== Solute carrier family 49 member 4 (Slc49a4), Rattus norvegicus ==

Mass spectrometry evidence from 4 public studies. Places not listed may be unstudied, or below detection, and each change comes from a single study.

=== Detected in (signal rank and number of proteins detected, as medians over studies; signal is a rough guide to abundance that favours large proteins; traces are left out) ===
kidney | #3000 of 7600 (2 studies, 1800 to 4200)
NR8383 cells | #3600 of 6000 (1 study)
INS-1E cells | #6400 of 10000 (1 study)

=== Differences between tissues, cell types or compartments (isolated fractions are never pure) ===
membrane fraction vs total lysate [Rattus norvegicus INS-1E cells]: 1.7× higher (n=3)